WD repeat-containing protein, putative (PF3D7_1230500) in Plasmodium falciparum

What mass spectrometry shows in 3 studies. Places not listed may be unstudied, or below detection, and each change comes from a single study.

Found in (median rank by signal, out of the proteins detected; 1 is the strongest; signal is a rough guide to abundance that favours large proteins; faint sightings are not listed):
• cultured cells	rank 1900 of 3800 (2 studies, 1600 to 2100)
• gametocytes	rank 2200 of 4300 (1 study)
• asexual blood stage (Plasmodium falciparum with Homo sapiens)	rank 2600 of 5900 (1 study)